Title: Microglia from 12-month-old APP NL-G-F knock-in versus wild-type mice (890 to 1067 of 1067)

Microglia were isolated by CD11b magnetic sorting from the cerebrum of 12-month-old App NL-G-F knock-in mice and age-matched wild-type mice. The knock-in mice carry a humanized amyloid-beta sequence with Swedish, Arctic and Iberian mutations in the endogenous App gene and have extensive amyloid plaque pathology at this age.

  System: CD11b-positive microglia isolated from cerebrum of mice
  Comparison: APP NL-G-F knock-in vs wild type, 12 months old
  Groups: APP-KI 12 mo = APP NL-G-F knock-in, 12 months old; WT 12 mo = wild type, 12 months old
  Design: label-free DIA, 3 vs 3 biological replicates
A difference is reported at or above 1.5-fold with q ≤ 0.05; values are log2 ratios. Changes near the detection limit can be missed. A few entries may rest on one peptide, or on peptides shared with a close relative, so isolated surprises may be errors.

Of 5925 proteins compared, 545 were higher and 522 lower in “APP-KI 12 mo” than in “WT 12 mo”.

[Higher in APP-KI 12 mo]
gene,description,log2 fold change,q
Paf1,RNA polymerase II-associated factor 1 homolog,+0.7,0.004
Nop16,Nucleolar protein 16,+0.7,0.002
Cnih4,Protein cornichon homolog 4,+0.7,0.02
Atp6v1a,V-type proton ATPase catalytic subunit A,+0.7,0.007
Wls,Protein wntless homolog,+0.7,0.01
Hmbs,Porphobilinogen deaminase,+0.7,0.003
Slc37a2,Glucose-6-phosphate exchanger SLC37A2,+0.7,0.004
Golga5,Golgin subfamily A member 5,+0.7,0.01
Gcat,"2-amino-3-ketobutyrate coenzyme A ligase, mitochondrial",+0.7,0.03
Zfpl1,Zinc finger protein-like 1,+0.7,0.006
Myl1,"Myosin light chain 1/3, skeletal muscle isoform",+0.7,0.006
Dhx58,ATP-dependent RNA helicase DHX58,+0.7,0.03
Sec61a1,Protein transport protein Sec61 subunit alpha isoform 1,+0.7,0.006
Gapdh,Glyceraldehyde-3-phosphate dehydrogenase,+0.7,0.006
Rpp30,Ribonuclease P protein subunit p30,+0.7,0.03
Nop10,H/ACA ribonucleoprotein complex subunit 3,+0.7,0.04
Mre11,Double-strand break repair protein MRE11,+0.6,0.03
Rpl7,Large ribosomal subunit protein uL30,+0.6,0.003
Runx1,Runt-related transcription factor 1,+0.6,0.04
Sec14l2,SEC14-like protein 2,+0.6,0.003
Jtb,Protein JTB,+0.6,0.006
Acin1,Apoptotic chromatin condensation inducer in the nucleus,+0.6,0.03
Slc16a3,Monocarboxylate transporter 4,+0.6,0.04
Pgs1,"CDP-diacylglycerol--glycerol-3-phosphate 3-phosphatidyltransferase, mitochondrial",+0.6,0.03
Alg8,"Dolichyl pyrophosphate Glc1Man9GlcNAc2 alpha-1,3-glucosyltransferase",+0.6,0.03
Cd9,CD9 antigen,+0.6,0.004
Ap4m1,AP-4 complex subunit mu-1,+0.6,0.006
Atp6v1c1,V-type proton ATPase subunit C 1,+0.6,0.008
Rps20,Small ribosomal subunit protein uS10,+0.6,0.002
Atg7,Ubiquitin-like modifier-activating enzyme ATG7,+0.6,0.002
Hpcal1,Hippocalcin-like protein 1,+0.6,0.005
Mbd2,Methyl-CpG-binding domain protein 2,+0.6,0.04
Slc35f6,Solute carrier family 35 member F6,+0.6,0.02
Rps13,Small ribosomal subunit protein uS15,+0.6,0.007
Triobp,TRIO and F-actin-binding protein,+0.6,0.05
Ube2q1,Ubiquitin-conjugating enzyme E2 Q1,+0.6,0.01
Cln5,Bis(monoacylglycero)phosphate synthase CLN5,+0.6,0.006
Tm9sf3,Transmembrane 9 superfamily member 3,+0.6,0.0006
Rps29,Small ribosomal subunit protein uS14,+0.6,0.008
Pnkp,Bifunctional polynucleotide phosphatase/kinase,+0.6,0.02
Os9,Protein OS-9,+0.6,0.02
Atp6v1e1,V-type proton ATPase subunit E 1,+0.6,0.01
Mgat2,"Alpha-1,6-mannosyl-glycoprotein 2-beta-N-acetylglucosaminyltransferase",+0.6,0.03
Rpl10a,Large ribosomal subunit protein uL1,+0.6,0.002
Ipo4,Importin-4,+0.6,0.004
Abcb1b,ATP-dependent translocase ABCB1,+0.6,0.05
Slc6a1,Sodium- and chloride-dependent GABA transporter 1,+0.6,0.04
Cdk9,Cyclin-dependent kinase 9,+0.6,0.03
Sec23ip,SEC23-interacting protein,+0.6,0.002
Acbd3,Golgi resident protein GCP60,+0.6,0.002
Cog4,Conserved oligomeric Golgi complex subunit 4,+0.6,0.04
Eno1,Alpha-enolase,+0.6,0.004
Dnm1l,Dynamin-1-like protein,+0.6,0.009
Rpl10,Large ribosomal subunit protein uL16,+0.6,0.001
Hexb,Beta-hexosaminidase subunit beta,+0.6,0.002
Papss1,Bifunctional 3'-phosphoadenosine 5'-phosphosulfate synthase 1,+0.6,0.001
Gk,Glycerol kinase,+0.6,0.04
Myo9b,Unconventional myosin-IXb,+0.6,0.005
Tmsb10,Thymosin beta-10,+0.6,0.009
Atp2c1,Calcium-transporting ATPase type 2C member 1,+0.6,0.006
Spg21,Maspardin,+0.6,0.002
Pgrmc2,Membrane-associated progesterone receptor component 2,+0.6,0.004
Golt1b,Vesicle transport protein GOT1B,+0.6,0.03
Hspa5,Endoplasmic reticulum chaperone BiP,+0.6,0.006
Inppl1,"Phosphatidylinositol 3,4,5-trisphosphate 5-phosphatase 2",+0.6,0.01
Stt3b,Dolichyl-diphosphooligosaccharide--protein glycosyltransferase subunit STT3B,+0.6,0.009
Hsd17b12,Very-long-chain 3-oxoacyl-CoA reductase,+0.6,0.02
Gm2a,Ganglioside GM2 activator,+0.6,0.002
Ndufb6,NADH dehydrogenase [ubiquinone] 1 beta subcomplex subunit 6,+0.6,0.01
Tbl1xr1,F-box-like/WD repeat-containing protein TBL1XR1,+0.6,0.005
Rpl18,Large ribosomal subunit protein eL18,+0.6,0.005
Tbc1d22a,TBC1 domain family member 22A,+0.6,0.009
Pgm1,Phosphoglucomutase-1,+0.6,0.001
Hepacam,Hepatic and glial cell adhesion molecule,+0.6,0.03
Lrrfip2,Leucine-rich repeat flightless-interacting protein 2,+0.6,0.04
Ier3ip1,Immediate early response 3-interacting protein 1,+0.6,0.003
Pdia4,Protein disulfide-isomerase A4,+0.6,0.001
Rpl39,Large ribosomal subunit protein eL39,+0.6,0.004
Osgep,tRNA N6-adenosine threonylcarbamoyltransferase,+0.6,0.02
Get4,Golgi to ER traffic protein 4 homolog,+0.6,0.007
Rpl4,Large ribosomal subunit protein uL4,+0.6,0.003
Phf11,PHD finger protein 11,+0.6,0.02
Rad50,DNA repair protein RAD50,+0.6,0.02
Mthfs,5-formyltetrahydrofolate cyclo-ligase,+0.6,0.03
Atp6v1h,V-type proton ATPase subunit H,+0.6,0.01

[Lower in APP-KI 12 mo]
gene,name,log2 fold change,q
Arrb1,Beta-arrestin-1,-0.7,0.001
Trim3,Tripartite motif-containing protein 3,-0.7,0.007
Commd5,COMM domain-containing protein 5,-0.7,0.005
Tm6sf1,Transmembrane 6 superfamily member 1,-0.7,0.01
Lamb2,Laminin subunit beta-2,-0.7,0.007
Gna13,Guanine nucleotide-binding protein subunit alpha-13,-0.7,0.002
Wnk1,Serine/threonine-protein kinase WNK1,-0.6,0.0005
Efr3a,Protein EFR3 homolog A,-0.6,0.02
Tmem65,Transmembrane protein 65,-0.6,0.01
Tfam,"Transcription factor A, mitochondrial",-0.6,0.002
Bnip2,BCL2/adenovirus E1B 19 kDa protein-interacting protein 2,-0.6,0.007
Pycr3,Pyrroline-5-carboxylate reductase 3,-0.6,0.002
Hpgd,15-hydroxyprostaglandin dehydrogenase [NAD(+)],-0.6,0.005
Sorbs2,Sorbin and SH3 domain-containing protein 2,-0.6,0.03
Nemf,Ribosome quality control complex subunit NEMF,-0.6,0.007
Lrp1,Prolow-density lipoprotein receptor-related protein 1,-0.6,0.003
Tiprl,TIP41-like protein,-0.6,0.03
Cers2,Ceramide synthase 2,-0.6,0.03
H2az1/H2az2,Histone H2A.Z,-0.6,0.03
Grk3,G protein-coupled receptor kinase 3,-0.6,0.005
Cavin2,Caveolae-associated protein 2,-0.6,0.002
Cyfip1,Cytoplasmic FMR1-interacting protein 1,-0.6,0.001
Dock4,Dedicator of cytokinesis protein 4,-0.6,0.002
Plcl2,Inactive phospholipase C-like protein 2,-0.6,0.006
Rdh13,Retinol dehydrogenase 13,-0.6,0.004
Zeb2,Zinc finger E-box-binding homeobox 2,-0.6,0.04
Actn4,Alpha-actinin-4,-0.6,0.002
Slc29a3,Equilibrative nucleoside transporter 3,-0.6,0.002
Tanc2,Protein TANC2,-0.6,0.01
Gnai3,Guanine nucleotide-binding protein G(i) subunit alpha-3,-0.6,0.002
Coro1a,Coronin-1A,-0.6,0.0009
Cdc42bpb,Serine/threonine-protein kinase MRCK beta,-0.6,0.008
Capn3,Calpain-3,-0.6,0.01
Acap2,"Arf-GAP with coiled-coil, ANK repeat and PH domain-containing protein 2",-0.6,0.002
Dnaja2,DnaJ homolog subfamily A member 2,-0.6,0.005
Rcc1,Regulator of chromosome condensation,-0.6,0.001
Tab1,TGF-beta-activated kinase 1 and MAP3K7-binding protein 1,-0.6,0.002
Wasf2,Actin-binding protein WASF2,-0.6,0.006
Man2a1,Alpha-mannosidase 2,-0.6,0.008
Fermt3,Fermitin family homolog 3,-0.6,0.001
Asah1,Acid ceramidase,-0.6,0.004
Gmfb,Glia maturation factor beta,-0.6,0.002
Epdr1,Mammalian ependymin-related protein 1,-0.6,0.02
Kctd12,BTB/POZ domain-containing protein KCTD12,-0.6,0.001
Dbnl,Drebrin-like protein,-0.6,0.01
Cask,Peripheral plasma membrane protein CASK,-0.6,0.006
Ivns1abp,Influenza virus NS1A-binding protein homolog,-0.6,0.005
Adam15,Disintegrin and metalloproteinase domain-containing protein 15,-0.6,0.003
Gatm,"Glycine amidinotransferase, mitochondrial",-0.6,0.004
Itgb1,Integrin beta-1,-0.6,0.006
Ehd4,EH domain-containing protein 4,-0.6,0.001
Gsdmd,Gasdermin-D,-0.6,0.002
Sting1,Stimulator of interferon genes protein,-0.6,0.02
Frmd8,FERM domain-containing protein 8,-0.6,0.002
Plcg2,"1-phosphatidylinositol 4,5-bisphosphate phosphodiesterase gamma-2",-0.6,0.006
Wdr44,WD repeat-containing protein 44,-0.6,0.002
Epn2,Epsin-2,-0.6,0.02
Itsn2,Intersectin-2,-0.6,0.001
Baz1b,Tyrosine-protein kinase BAZ1B,-0.6,0.002
Snx29,Sorting nexin-29,-0.6,0.001
Impa2,Inositol monophosphatase 2,-0.6,0.009
Rab39a,Ras-related protein Rab-39A,-0.6,0.005
Ddx5,Probable ATP-dependent RNA helicase DDX5,-0.6,0.001
Pik3cd,"Phosphatidylinositol 4,5-bisphosphate 3-kinase catalytic subunit delta isoform",-0.6,0.005
Ptprj,Receptor-type tyrosine-protein phosphatase eta,-0.6,0.007
Ppp1r21,Protein phosphatase 1 regulatory subunit 21,-0.6,0.005
Acp2,Lysosomal acid phosphatase,-0.6,0.005
Myadm,Myeloid-associated differentiation marker,-0.6,0.03
Pld4,5'-3' exonuclease PLD4,-0.6,0.002
Chmp3,Charged multivesicular body protein 3,-0.6,0.0006
Olfml3,Olfactomedin-like protein 3,-0.6,0.009
Trmt112,Multifunctional methyltransferase subunit TRM112-like protein,-0.6,0.004
Fyb1,FYN-binding protein 1,-0.6,0.0009
Mapre1,Microtubule-associated protein RP/EB family member 1,-0.6,0.01
Rel,Proto-oncogene c-Rel,-0.6,0.006
Epb41,Protein 4.1,-0.6,0.004
Lamc1,Laminin subunit gamma-1,-0.6,0.01
Anks1a,Ankyrin repeat and SAM domain-containing protein 1A,-0.6,0.003
Gmip,GEM-interacting protein,-0.6,0.01
Camk2d,Calcium/calmodulin-dependent protein kinase type II subunit delta,-0.6,0.001
Vamp5,Vesicle-associated membrane protein 5,-0.6,0.03
Vrk1,Serine/threonine-protein kinase VRK1,-0.6,0.002
Rap1gap2,Rap1 GTPase-activating protein 2,-0.6,0.04
Ptp4a2,Protein tyrosine phosphatase type IVA 2,-0.6,0.003
Prpsap2,Phosphoribosyl pyrophosphate synthase-associated protein 2,-0.6,0.001
Szrd1,SUZ RNA-binding domain-containing,-0.6,0.005
Cdc42se2,CDC42 small effector protein 2,-0.6,0.02
Casp3,Caspase-3,-0.6,0.002
Pald1,Paladin,-0.6,0.004
Akr1b7,Aldo-keto reductase family 1 member B7,-0.6,0.003
Exoc7,Exocyst complex component 7,-0.6,0.002
Tfap2a,Transcription factor AP-2-alpha,-0.6,0.03
Acbd6,Acyl-CoA-binding domain-containing protein 6,-0.6,0.02